# Os08g0200300, Photosystem II 10 kDa polypeptide, chloroplastic, Oryza sativa

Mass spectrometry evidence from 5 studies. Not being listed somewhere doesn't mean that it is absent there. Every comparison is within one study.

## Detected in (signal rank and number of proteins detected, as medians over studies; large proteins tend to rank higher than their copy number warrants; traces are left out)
- seedling	no. 300 of 4200 (1 study)
- leaf	no. 880 of 8200 (2 studies, 400 to 1400)
- shoot	no. 1200 of 4300 (1 study)
- shoot (Oryza sativa with Rhizoctonia solani)	no. 1200 of 4300 (1 study)

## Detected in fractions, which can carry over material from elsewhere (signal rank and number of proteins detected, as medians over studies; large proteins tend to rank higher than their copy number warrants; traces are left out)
- chloroplasts, membranes	no. 22 of 440 (1 study)
- shoot, extracellular vesicles	no. 890 of 3900 (1 study)
- shoot, extracellular vesicles (Oryza sativa with Rhizoctonia solani)	no. 980 of 3300 (1 study)